# SCO2015, Nucleotidase in Streptomyces coelicolor

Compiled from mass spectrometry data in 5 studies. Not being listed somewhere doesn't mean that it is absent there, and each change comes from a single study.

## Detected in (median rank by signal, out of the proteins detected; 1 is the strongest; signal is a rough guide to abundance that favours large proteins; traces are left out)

cultured cells  no. 890 of 1900 (2 studies, 630 to 1200)

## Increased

strain 2H1A vs wild type — Streptomyces coelicolor colonies grown on SFM agar — 2.2× (n=3)
strain 2H1I vs wild type — Streptomyces coelicolor colonies grown on SFM agar — 1.8× (n=3)
strain 8H1B vs wild type — Streptomyces coelicolor colonies grown on SFM agar — 2.3× (n=3)
strain 9H1A vs wild type — Streptomyces coelicolor colonies grown on SFM agar — 2.9× (n=3)
strain 9H1B vs wild type — Streptomyces coelicolor colonies grown on SFM agar — 1.9× (n=3)

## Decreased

M1152 vs M145 at 33 h after inoculation — mycelium of Streptomyces coelicolor M1152 from batch fermentations vs mycelium of Streptomyces coelicolor M145 from batch fermentations — quantified only in M145 33 h (n=3)
wblC deletion vs wild type, both treated with tetracycline — 70S ribosome fractions from Streptomyces coelicolor A3(2) wblC deletion mutant cells vs 70S ribosome fractions from wild-type Streptomyces coelicolor A3(2) cells — 4.8× (n=4)